== Fam117b Family with sequence similarity 117, member B, Rattus norvegicus [F1M8D5] ==

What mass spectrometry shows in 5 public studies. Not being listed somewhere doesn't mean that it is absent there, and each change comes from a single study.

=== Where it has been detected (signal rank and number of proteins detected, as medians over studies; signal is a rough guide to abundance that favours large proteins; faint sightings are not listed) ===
cerebellum molecular layer | no. 2500 of 5100 (1 study)
cerebellar white matter | no. 2800 of 4900 (1 study)
hippocampus | no. 4700 of 8500 (2 studies, 4300 to 5100)
spinal cord | no. 4600 of 7100 (1 study)

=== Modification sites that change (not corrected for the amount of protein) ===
S168 phosphorylation (F1M8D5): differentiated rat L6 myotubes; thapsigargin vs untreated: quantified only in thapsigargin (n=4)
S170 phosphorylation (F1M8D5): differentiated rat L6 myotubes; thapsigargin vs untreated: quantified only in thapsigargin (n=4)